# Os12g0443700 (proline--tRNA ligase), Oryza sativa

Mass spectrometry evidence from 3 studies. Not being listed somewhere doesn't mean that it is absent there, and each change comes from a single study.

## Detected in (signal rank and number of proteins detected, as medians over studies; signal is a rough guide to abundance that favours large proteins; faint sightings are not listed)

• seed; no. 250 of 6000 (1 study)
• cultured cells; no. 480 of 1900 (1 study)

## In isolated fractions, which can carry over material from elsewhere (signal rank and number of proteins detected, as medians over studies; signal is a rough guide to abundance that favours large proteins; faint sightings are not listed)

• mature grain, starch granules; no. 120 of 1200 (1 study)

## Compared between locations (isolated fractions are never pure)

• seed vs leaf — Oryza sativa — 3x higher (n=3)